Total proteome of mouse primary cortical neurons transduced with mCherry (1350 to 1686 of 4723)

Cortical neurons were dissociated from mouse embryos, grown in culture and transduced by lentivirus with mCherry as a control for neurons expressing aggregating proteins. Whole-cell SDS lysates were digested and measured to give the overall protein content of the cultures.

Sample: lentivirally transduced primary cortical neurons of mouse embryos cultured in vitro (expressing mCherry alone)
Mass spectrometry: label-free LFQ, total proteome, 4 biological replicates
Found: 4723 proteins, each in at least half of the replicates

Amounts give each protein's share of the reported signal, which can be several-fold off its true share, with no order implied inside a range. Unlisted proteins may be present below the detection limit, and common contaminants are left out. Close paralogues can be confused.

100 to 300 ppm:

| gene | protein id | name |
| --- | --- | --- |
| Abhd12 | Q99LR1 | Lysophosphatidylserine lipase ABHD12 |
| Abr | Q5SSL4 | Active breakpoint cluster region-related protein |
| Acadm | P45952 | Medium-chain specific acyl-CoA dehydrogenase, mitochondrial |
| Acox1 | Q9R0H0 | Peroxisomal acyl-coenzyme A oxidase 1 |
| Acsl3 | Q9CZW4 | Fatty acid CoA ligase Acsl3 |
| Anapc1 | P53995 | Anaphase-promoting complex subunit 1 |
| Ap3m1 | Q9JKC8 | AP-3 complex subunit mu-1 |
| Caskin1 | Q6P9K8 | Caskin-1 |
| Cdc37 | Q61081 | Hsp90 co-chaperone Cdc37 |
| Cdc42bpa | Q3UU96 | Serine/threonine-protein kinase MRCK alpha |
| Cybc1 | Q3TYS2 | Cytochrome b-245 chaperone 1 |
| Cycs | P62897 | Cytochrome c, somatic |
| Exoc5 | Q3TPX4 | Exocyst complex component 5 |
| Exoc7 | O35250 | Exocyst complex component 7 |
| Exoc8 | Q6PGF7 | Exocyst complex component 8 |
| Fam98b | Q80VD1 | Protein FAM98B |
| Fbll1 | Q80WS3 | RNA 2'-O-methyltransferase FBLL1 |
| Fermt2 | Q8CIB5 | Fermitin family homolog 2 |
| Fth1 | P09528 | Ferritin heavy chain |
| Gps1 | Q99LD4 | COP9 signalosome complex subunit 1 |
| Gtpbp1 | O08582 | GTP-binding protein 1 |
| Hmgn2 | P09602 | Non-histone chromosomal protein HMG-17 |
| Hspg2 | E9PZ16 | Basement membrane-specific heparan sulfate proteoglycan core protein |
| Kif21a | Q9QXL2 | Kinesin-like protein KIF21A |
| Kpna4 | O35343 | Importin subunit alpha-3 |
| Map2k4 | P47809 | Dual specificity mitogen-activated protein kinase kinase 4 |
| Mcts1 | Q9DB27 | Malignant T-cell-amplified sequence 1 |
| Naa10 | Q9QY36 | N-alpha-acetyltransferase 10 |
| Ncan | P55066 | Neurocan core protein |
| Ndrg4 | Q8BTG7 | Protein NDRG4 |
| Nipsnap3b | Q9CQE1 | Protein NipSnap homolog 3B |
| Pcyox1 | Q9CQF9 | Prenylcysteine oxidase 1 |
| Pcyt2 | Q922E4 | Ethanolamine-phosphate cytidylyltransferase |
| Pdxk | Q8K183 | Pyridoxal kinase |
| Pitrm1 | Q8K411 | Presequence protease, mitochondrial |
| Polr2a | P08775 | DNA-directed RNA polymerase II subunit RPB1 |
| Ppm1e | Q80TL0 | Protein phosphatase 1E |
| Ppm1g | Q61074 | Protein phosphatase 1G |
| Psmb6 | Q60692 | Proteasome subunit beta type-6 |
| Psmd4 | O35226 | 26S proteasome non-ATPase regulatory subunit 4 |
| Psmd8 | Q9CX56 | 26S proteasome non-ATPase regulatory subunit 8 |
| Ptprd | Q64487 | Receptor-type tyrosine-protein phosphatase delta |
| Pum1 | Q80U78 | Pumilio homolog 1 |
| Rab3d | P35276 | Ras-related protein Rab-3D |
| Rap2a | Q80ZJ1 | Ras-related protein Rap-2a |
| Reep5 | G3X8R0 | Receptor expression-enhancing protein |
| Rheb | Q921J2 | GTP-binding protein Rheb |
| Rps28 | P62858 | Small ribosomal subunit protein eS28 |
| Sec24c | G3X972 | SEC24 homolog C, COPII coat complex component |
| Sec61a1 | P61620 | Protein transport protein Sec61 subunit alpha isoform 1 |
| Sf3a1 | Q8K4Z5 | Splicing factor 3A subunit 1 |
| Srrm1 | Q52KI8 | Serine/arginine repetitive matrix protein 1 |
| Stau1 | Q9Z108 | Double-stranded RNA-binding protein Staufen homolog 1 |
| Strbp | Q91WM1 | Spermatid perinuclear RNA-binding protein |
| Taok1 | Q5F2E8 | Serine/threonine-protein kinase TAO1 |
| Tollip | Q9QZ06 | Toll-interacting protein |
| Tpr | F6ZDS4 | Nucleoprotein TPR |
| Ugdh | O70475 | UDP-glucose 6-dehydrogenase |
| Vapb | Q9QY76 | Vesicle-associated membrane protein-associated protein B |
| Xpo7 | Q9EPK7 | Exportin-7 |

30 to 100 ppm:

| symbol | accession | description |
| --- | --- | --- |
| 2410002F23Rik | Q3TE80 | RIKEN cDNA 2410002F23 gene |
| Aarsd1 | Q3THG9 | Alanyl-tRNA editing protein Aarsd1 |
| Abcf1 | Q6P542 | ATP-binding cassette sub-family F member 1 |
| Abhd6 | Q8R2Y0 | Monoacylglycerol lipase ABHD6 |
| Ablim1 | Q8K4G5 | Actin-binding LIM protein 1 |
| Acot1/Acot2 | O55137 | Acyl-coenzyme A thioesterase 1 |
| Actl6b | Q99MR0 | Actin-like protein 6B |
| Actn1 | Q7TPR4 | Alpha-actinin-1 |
| Add3 | Q9QYB5 | Gamma-adducin |
| Adk | P55264 | Adenosine kinase |
| Adsl | P54822 | Adenylosuccinate lyase |
| Adss2 | P46664 | Adenylosuccinate synthetase isozyme 2 |
| Agap2 | Q3UHD9 | Arf-GAP with GTPase, ANK repeat and PH domain-containing protein 2 |
| Agfg1 | Q8K2K6 | Arf-GAP domain and FG repeat-containing protein 1 |
| Aifm1 | Q9Z0X1 | Apoptosis-inducing factor 1, mitochondrial |
| Ak3 | Q9WTP7 | GTP:AMP phosphotransferase AK3, mitochondrial |
| Akr7a2 | Q8CG76 | Aflatoxin B1 aldehyde reductase member 2 |
| Akt1 | P31750 | RAC-alpha serine/threonine-protein kinase |
| Aldh1a1 | P24549 | Aldehyde dehydrogenase 1A1 |
| Aldh9a1 | Q9JLJ2 | 4-trimethylaminobutyraldehyde dehydrogenase |
| Anp32e | P97822 | Acidic leucine-rich nuclear phosphoprotein 32 family member E |
| Ap3b1 | Q9Z1T1 | AP-3 complex subunit beta-1 |
| Ap3s1 | Q9DCR2 | AP-3 complex subunit sigma-1 |
| Api5 | O35841 | Apoptosis inhibitor 5 |
| Aprt | P08030 | Adenine phosphoribosyltransferase |
| Arfgef1 | G3X9K3 | Brefeldin A-inhibited guanine nucleotide-exchange protein 1 |
| Arfgef3 | Q3UGY8 | Brefeldin A-inhibited guanine nucleotide-exchange protein 3 |
| Arhgap23 | Q69ZH9 | Rho GTPase-activating protein 23 |
| Arhgef2 | Q60875 | Rho guanine nucleotide exchange factor 2 |
| Arl1 | P61211 | ADP-ribosylation factor-like protein 1 |
| Arrb1 | Q8BWG8 | Beta-arrestin-1 |
| Asrgl1 | Q8C0M9 | Isoaspartyl peptidase/L-asparaginase |
| Atl2 | Q6PA06 | Atlastin-2 |
| Atp13a1 | Q9EPE9 | Endoplasmic reticulum transmembrane helix translocase |
| Atp5f1e | P56382 | ATP synthase F(1) complex subunit epsilon, mitochondrial |
| Atp5me | Q06185 | ATP synthase F(0) complex subunit e, mitochondrial |
| Atp5mg | Q9CPQ8 | ATP synthase F(0) complex subunit g, mitochondrial |
| Atp6v1g2 | Q9WTT4 | V-type proton ATPase subunit G 2 |
| Bag6 | Q9Z1R2 | Large proline-rich protein BAG6 |
| Baz1b | Q9Z277 | Tyrosine-protein kinase BAZ1B |
| Bcas2 | Q9D287 | Pre-mRNA-splicing factor SPF27 |
| Bcat1 | P24288 | Branched-chain-amino-acid aminotransferase, cytosolic |
| Bckdha | P50136 | 2-oxoisovalerate dehydrogenase subunit alpha, mitochondrial |
| Bcr | Q6PAJ1 | Breakpoint cluster region protein |
| Birc6 | O88738 | Dual E2 ubiquitin-conjugating enzyme/E3 ubiquitin-protein ligase BIRC6 |
| Blmh | Q8R016 | Bleomycin hydrolase |
| Brox | Q8K2Q7 | BRO1 domain-containing protein BROX |
| C1qtnf4 | Q8R066 | Complement C1q tumor necrosis factor-related protein 4 |
| Calu | O35887 | Calumenin |
| Camsap2 | Q8C1B1 | Calmodulin-regulated spectrin-associated protein 2 |
| Cdc23 | Q8BGZ4 | Cell division cycle protein 23 homolog |
| Cdh2 | P15116 | Cadherin-2 |
| Cdk1 | P11440 | Cyclin-dependent kinase 1 |
| Cdkl5 | Q3UTQ8 | Cyclin-dependent kinase-like 5 |
| Cds2 | Q99L43 | Phosphatidate cytidylyltransferase 2 |
| Celf4 | Q7TSY6 | CUGBP Elav-like family member 4 |
| Cep170b | Q80U49 | Centrosomal protein of 170 kDa protein B |
| Chchd6 | Q91VN4 | MICOS complex subunit Mic25 |
| Cherp | Q8CGZ0 | Calcium homeostasis endoplasmic reticulum protein |
| Chl1 | P70232 | Neural cell adhesion molecule L1-like protein |
| Cltb | Q6IRU5 | Clathrin light chain B |
| Cluh | Q5SW19 | Clustered mitochondria protein homolog |
| Cnksr2 | Q80YA9 | Connector enhancer of kinase suppressor of ras 2 |
| Cops3 | O88543 | COP9 signalosome complex subunit 3 |
| Cops5 | O35864 | COP9 signalosome complex subunit 5 |
| Cops6 | O88545 | COP9 signalosome complex subunit 6 |
| Coro2b | Q8BH44 | Coronin-2B |
| Cpeb4 | Q7TN98 | Cytoplasmic polyadenylation element-binding protein 4 |
| Cplx2 | P84086 | Complexin-2 |
| Cpne4 | Q8BLR2 | Copine-4 |
| Cpsf7 | Q8BTV2 | Cleavage and polyadenylation specificity factor subunit 7 |
| Crnkl1 | P63154 | Crooked neck-like protein 1 |
| Cyb5a | P56395 | Cytochrome b5 |
| Cyb5b | Q9CQX2 | Cytochrome b5 type B |
| Cyp51a1 | Q8K0C4 | Lanosterol 14-alpha demethylase |
| Dbt | P53395 | Lipoamide acyltransferase component of branched-chain alpha-keto acid dehydrogenase complex, mitochondrial |
| Dcaf7 | P61963 | DDB1- and CUL4-associated factor 7 |
| Ddx18 | Q8K363 | ATP-dependent RNA helicase DDX18 |
| Ddx3y | Q62095 | ATP-dependent RNA helicase DDX3Y |
| Dhcr7 | O88455 | 7-dehydrocholesterol reductase |
| Dlgap4 | B1AZP2 | Disks large-associated protein 4 |
| Dnajb11 | Q99KV1 | DnaJ homolog subfamily B member 11 |
| Dnajc13 | G3X922 | DnaJ heat shock protein family (Hsp40) member C13 |
| Dnmt1 | P13864 | DNA (cytosine-5)-methyltransferase 1 |
| Dync1li2 | Q6PDL0 | Cytoplasmic dynein 1 light intermediate chain 2 |
| Dynll2 | Q9D0M5 | Dynein light chain 2, cytoplasmic |
| Eef1e1 | Q9D1M4 | Eukaryotic translation elongation factor 1 epsilon-1 |
| Eif1ax | Q8BMJ3 | Eukaryotic translation initiation factor 1A, X-chromosomal |
| Eif2b2 | Q99LD9 | Translation initiation factor eIF2B subunit beta |
| Eif3g | Q9Z1D1 | Eukaryotic translation initiation factor 3 subunit G |
| Eif4b | Q8BGD9 | Eukaryotic translation initiation factor 4B |
| Elp2 | Q91WG4 | Elongator complex protein 2 |
| Ewsr1 | Q61545 | RNA-binding protein EWS |
| Exoc1 | Q5PPR2 | Exocyst complex component 1 |
| Exoc2 | Q9D4H1 | Exocyst complex component 2 |
| Fkbp8 | O35465 | Peptidyl-prolyl cis-trans isomerase FKBP8 |
| Flot1 | O08917 | Flotillin-1 |
| Fmnl2 | A2APV2 | Formin-like protein 2 |
| Fyttd1 | Q91Z49 | UAP56-interacting factor |
| Gaa | P70699 | Lysosomal alpha-glucosidase |
| Gabrb3 | P63080 | Gamma-aminobutyric acid receptor subunit beta-3 |
| Gnb5 | P62881 | Guanine nucleotide-binding protein subunit beta-5 |
| Gnl1 | P36916 | Guanine nucleotide-binding protein-like 1 |
| Gorasp2 | Q99JX3 | Golgi reassembly-stacking protein 2 |
| Grin2b | Q01097 | Glutamate receptor ionotropic, NMDA 2B |
| Gstm5 | P48774 | Glutathione S-transferase Mu 5 |
| Gsto1 | O09131 | Glutathione S-transferase omega-1 |
| Gtpbp4 | Q99ME9 | GTP-binding protein 4 |
| Gucy1a1 | Q9ERL9 | Guanylate cyclase soluble subunit alpha-1 |
| Gucy1b1 | O54865 | Guanylate cyclase soluble subunit beta-1 |
| Hars1 | Q61035 | Histidine--tRNA ligase, cytoplasmic |
| Hdgfl2 | Q3UMU9 | Hepatoma-derived growth factor-related protein 2 |
| Hmgcl | P38060 | Hydroxymethylglutaryl-CoA lyase, mitochondrial |
| Hmox2 | O70252 | Heme oxygenase 2 |
| Hsbp1 | Q9CQZ1 | Heat shock factor-binding protein 1 |
| Hspa4l | P48722 | Heat shock 70 kDa protein 4L |
| Iars2 | Q8BIJ6 | Isoleucine--tRNA ligase, mitochondrial |
| Impa1 | O55023 | Inositol monophosphatase 1 |
| Ints7 | Q7TQK1 | Integrator complex subunit 7 |
| Ipo4 | Q8VI75 | Importin-4 |
| Kifap3 | P70188 | Kinesin-associated protein 3 |
| Klc2 | O88448 | Kinesin light chain 2 |
| Lap3 | Q9CPY7 | Cytosol aminopeptidase |
| Larp1 | Q6ZQ58 | La-related protein 1 |
| Lcmt1 | A2RTH5 | Leucine carboxyl methyltransferase 1 |
| Lin7c | O88952 | Protein lin-7 homolog C |
| Lmnb2 | P21619 | Lamin-B2 |
| Lpl | P11152 | Lipoprotein lipase |
| Lrrc40 | Q9CRC8 | Leucine-rich repeat-containing protein 40 |
| Lrrc7 | Q80TE7 | Leucine-rich repeat-containing protein 7 |
| Lta4h | P24527 | Leukotriene A-4 hydrolase |
| Magoh/Magohb | P61327 | Protein mago nashi homolog |
| Maoa | Q64133 | Amine oxidase [flavin-containing] A |
| Map2k6 | P70236 | Dual specificity mitogen-activated protein kinase kinase 6 |
| Mccc2 | Q3ULD5 | Methylcrotonoyl-CoA carboxylase beta chain, mitochondrial |
| Mdk | P12025 | Midkine |
| Me1 | P06801 | NADP-dependent malic enzyme |
| Mgst3 | Q9CPU4 | Glutathione S-transferase 3, mitochondrial |
| Mogs | Q80UM7 | Mannosyl-oligosaccharide glucosidase |
| Mrpl15 | Q9CPR5 | Large ribosomal subunit protein uL15m |
| Mrpl37 | Q921S7 | Large ribosomal subunit protein mL37 |
| Mrps27 | Q8BK72 | Small ribosomal subunit protein mS27 |
| Mrps34 | Q9JIK9 | Small ribosomal subunit protein mS34 |
| Mrps5 | Q99N87 | Small ribosomal subunit protein uS5m |
| Mtdh | Q80WJ7 | Protein LYRIC |
| Mvk | Q9R008 | Mevalonate kinase |
| Naa50 | Q6PGB6 | N-alpha-acetyltransferase 50 |
| Napa | Q9DB05 | Alpha-soluble NSF attachment protein |
| Ncbp1 | Q3UYV9 | Nuclear cap-binding protein subunit 1 |
| Ndufa5 | Q9CPP6 | NADH dehydrogenase [ubiquinone] 1 alpha subcomplex subunit 5 |
| Ndufb10 | Q9DCS9 | NADH dehydrogenase [ubiquinone] 1 beta subcomplex subunit 10 |
| Ndufs5 | Q99LY9 | NADH dehydrogenase [ubiquinone] iron-sulfur protein 5 |
| Ndufs8 | Q8K3J1 | NADH dehydrogenase [ubiquinone] iron-sulfur protein 8, mitochondrial |
| Ndufv2 | Q9D6J6 | NADH dehydrogenase [ubiquinone] flavoprotein 2, mitochondrial |
| Nfs1 | Q9Z1J3 | Cysteine desulfurase |
| Nmt1 | O70310 | Glycylpeptide N-tetradecanoyltransferase 1 |
| Nnt | Q61941 | NAD(P) transhydrogenase, mitochondrial |
| Nolc1 | E9Q5C9 | Nucleolar and coiled-body phosphoprotein 1 |
| Nop2 | Q922K7 | 28S rRNA (cytosine-C(5))-methyltransferase |
| Nploc4 | P60670 | Nuclear protein localization protein 4 homolog |
| Nrp1 | P97333 | Neuropilin-1 |
| Nt5dc3 | Q3UHB1 | 5'-nucleotidase domain-containing protein 3 |
| Ntrk2 | P15209 | BDNF/NT-3 growth factors receptor |
| Nudt2 | P56380 | Bis(5'-nucleosyl)-tetraphosphatase [asymmetrical] |
| Numa1 | E9Q7G0 | Nuclear mitotic apparatus protein 1 |
| Pals2 | Q9JLB0 | Protein PALS2 |
| Pbrm1 | Q8BSQ9 | Protein polybromo-1 |
| Pdhx | Q8BKZ9 | Pyruvate dehydrogenase protein X component, mitochondrial |
| Pgm1 | Q9D0F9 | Phosphoglucomutase-1 |
| Phf24 | Q80TL4 | PHD finger protein 24 |
| Picalm | Q7M6Y3 | Phosphatidylinositol-binding clathrin assembly protein |
| Pip5k1c | O70161 | Phosphatidylinositol 4-phosphate 5-kinase type-1 gamma |
| Plcg1 | Q62077 | 1-phosphatidylinositol 4,5-bisphosphate phosphodiesterase gamma-1 |
| Plxnb2 | B2RXS4 | Plexin-B2 |
| Pmpca | Q9DC61 | Mitochondrial-processing peptidase subunit alpha |
| Ppm1a | P49443 | Protein phosphatase 1A |
| Prkcsh | O08795 | Glucosidase 2 subunit beta |
| Prp4k | Q61136 | Serine/threonine-protein kinase PRP4 homolog |
| Prpf4 | Q9DAW6 | U4/U6 small nuclear ribonucleoprotein Prp4 |
| Prxl2a | Q9CYH2 | Peroxiredoxin-like 2A |
| Prxl2b | Q9DB60 | Prostamide/prostaglandin F synthase |
| Psmb2 | Q9R1P3 | Proteasome subunit beta type-2 |
| Psmb3 | Q9R1P1 | Proteasome subunit beta type-3 |
| Psmb4 | P99026 | Proteasome subunit beta type-4 |
| Psme1 | P97371 | Proteasome activator complex subunit 1 |
| Ptn | P63089 | Pleiotrophin |
| Ptpn1 | P35821 | Tyrosine-protein phosphatase non-receptor type 1 |
| Ptpn11 | P35235 | Tyrosine-protein phosphatase non-receptor type 11 |
| Pycr3 | Q9DCC4 | Pyrroline-5-carboxylate reductase 3 |
| Rab18 | P35293 | Ras-related protein Rab-18 |
| Rab1b | Q9D1G1 | Ras-related protein Rab-1B |
| Rab35 | Q6PHN9 | Ras-related protein Rab-35 |
| Rabgap1 | A2AWA9 | Rab GTPase-activating protein 1 |
| Rad23b | P54728 | UV excision repair protein RAD23 homolog B |
| Ralgapb | Q8BQZ4 | Ral GTPase-activating protein subunit beta |
| Rbbp4 | Q60972 | Histone-binding protein RBBP4 |
| Rbm12b2 | Q66JV4 | RNA-binding protein 12B-B |
| Rbm3 | O89086 | RNA-binding protein 3 |
| Rcc1 | Q8VE37 | Regulator of chromosome condensation |
| Rem2 | Q8VEL9 | GTP-binding protein REM 2 |
| Rhot1 | Q8BG51 | Mitochondrial Rho GTPase 1 |
| Rnmt | Q9D0L8 | mRNA cap guanine-N(7) methyltransferase |
| Rock2 | P70336 | Rho-associated protein kinase 2 |
| Rph3a | P47708 | Rabphilin-3A |
| Rraga | Q80X95 | Ras-related GTP-binding protein A |
| Rragc | Q99K70 | Ras-related GTP-binding protein C |
| Rrp12 | Q6P5B0 | RRP12-like protein |
| RtcA | Q9D7H3 | RNA 3'-terminal phosphate cyclase |
| Sart3 | Q9JLI8 | Spliceosome associated factor 3, U4/U6 recycling protein |
| Scai | Q8C8N2 | Protein SCAI |
| Scamp1 | Q8K021 | Secretory carrier-associated membrane protein 1 |
| Scfd1 | Q8BRF7 | Sec1 family domain-containing protein 1 |
| Sec13 | Q9D1M0 | Protein SEC13 homolog |
| Sec23ip | Q6NZC7 | SEC23-interacting protein |
| Sec24b | Q80ZX0 | SEC24 homolog B, COPII coat complex component |
| Sestd1 | Q80UK0 | SEC14 domain and spectrin repeat-containing protein 1 |
| Sf3a3 | Q9D554 | Splicing factor 3A subunit 3 |
| Sfxn5 | Q925N0 | Sideroflexin-5 |
| Sh3bgrl3 | Q91VW3 | SH3 domain-binding glutamic acid-rich-like protein 3 |
| Shank1 | D3YZU1 | SH3 and multiple ankyrin repeat domains protein 1 |
| Sirpa | P97797 | Tyrosine-protein phosphatase non-receptor type substrate 1 |
| Slc4a4 | O88343 | Electrogenic sodium bicarbonate cotransporter 1 |
| Slc8a1 | P70414 | Sodium/calcium exchanger 1 |
| Smarcd1 | Q61466 | SWI/SNF-related matrix-associated actin-dependent regulator of chromatin subfamily D member 1 |
| Snrpa1 | P57784 | U2 small nuclear ribonucleoprotein A' |
| Snrpg | P62309 | Small nuclear ribonucleoprotein G |
| Snx12 | O70493 | Sorting nexin-12 |
| Snx2 | Q9CWK8 | Sorting nexin-2 |
| Snx6 | Q6P8X1 | Sorting nexin-6 |
| Sorbs2 | Q3UTJ2 | Sorbin and SH3 domain-containing protein 2 |
| Spg7 | Q3ULF4 | Mitochondrial inner membrane m-AAA protease component paraplegin |
| Spock2 | Q9ER58 | Testican-2 |
| Spr | Q64105 | Sepiapterin reductase |
| Sptbn4 | E9PX29 | Spectrin beta chain |
| Srp54 | P14576 | Signal recognition particle subunit SRP54 |
| Srprb | P47758 | Signal recognition particle receptor subunit beta |
| Srr | Q9QZX7 | Serine racemase |
| Srsf4 | Q8VE97 | Serine/arginine-rich splicing factor 4 |
| Stam | P70297 | Signal transducing adapter molecule 1 |
| Stoml2 | Q99JB2 | Stomatin-like protein 2, mitochondrial |
| Stt3b | Q3TDQ1 | Dolichyl-diphosphooligosaccharide--protein glycosyltransferase subunit STT3B |
| Tars3 | Q8BLY2 | Threonine--tRNA ligase 2, cytoplasmic |
| Tbc1d24 | Q3UUG6 | TBC1 domain family member 24 |
| Tcerg1 | Q8CGF7 | Transcription elongation regulator 1 |
| Tenm1 | Q9WTS4 | Teneurin-1 |
| Tfg | Q9Z1A1 | TFG protein |
| Tial1 | P70318 | Nucleolysin TIAR |
| Tmpo | Q61029 | Lamina-associated polypeptide 2, isoforms beta/delta/epsilon/gamma |
| Tmsb10 | Q6ZWY8 | Thymosin beta-10 |
| Tnr | Q8BYI9 | Tenascin-R |
| Tom1l2 | Q5SRX1 | TOM1-like protein 2 |
| Tomm40 | Q9QYA2 | Mitochondrial import receptor subunit TOM40 homolog |
| Trim32 | Q8CH72 | E3 ubiquitin-protein ligase TRIM32 |
| Trip12 | G5E870 | E3 ubiquitin-protein ligase TRIP12 |
| Tsg101 | Q61187 | Tumor susceptibility gene 101 protein |
| Ttyh3 | Q6P5F7 | Protein tweety homolog 3 |
| Twf1 | Q91YR1 | Twinfilin-1 |
| Uba5 | Q8VE47 | Ubiquitin-like modifier-activating enzyme 5 |
| Uba6 | Q8C7R4 | Ubiquitin-like modifier-activating enzyme 6 |
| Ube2d3 | P61079 | Ubiquitin-conjugating enzyme E2 D3 |
| Uggt1 | Q6P5E4 | UDP-glucose:glycoprotein glucosyltransferase 1 |
| Umps | P13439 | Uridine 5'-monophosphate synthase |
| Unc13a | Q4KUS2 | Protein unc-13 homolog A |
| Usp10 | P52479 | Ubiquitin carboxyl-terminal hydrolase 10 |
| Usp47 | Q8BY87 | Ubiquitin carboxyl-terminal hydrolase 47 |
| Vcpip1 | Q8CDG3 | Deubiquitinating protein VCPIP1 |
| Vps11 | Q91W86 | Vacuolar protein sorting-associated protein 11 homolog |
| Vps26a | P40336 | Vacuolar protein sorting-associated protein 26A |
| Vps33b | P59016 | Vacuolar protein sorting-associated protein 33B |
| Vps4a | Q8VEJ9 | Vacuolar protein sorting-associated protein 4A |
| Vps51 | Q3UVL4 | Vacuolar protein sorting-associated protein 51 homolog |
| Vps52 | Q8C754 | Vacuolar protein sorting-associated protein 52 homolog |
| Vta1 | Q9CR26 | Vacuolar protein sorting-associated protein VTA1 homolog |
| Wdr77 | Q99J09 | Methylosome protein WDR77 |
| Xrn2 | Q9DBR1 | 5'-3' exoribonuclease 2 |
| Ykt6 | Q9CQW1 | Synaptobrevin homolog YKT6 |
| Ythdc1 | E9Q5K9 | YTH domain-containing protein 1 |